LOC551763 Hypoxia up-regulated protein 1, Apis mellifera

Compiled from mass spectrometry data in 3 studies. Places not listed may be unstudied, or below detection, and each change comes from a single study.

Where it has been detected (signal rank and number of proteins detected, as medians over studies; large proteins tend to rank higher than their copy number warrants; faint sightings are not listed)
- venom  no. 24 of 450 (1 study)
- sperm  no. 500 of 3400 (1 study)
- whole body  no. 400 of 1700 (1 study)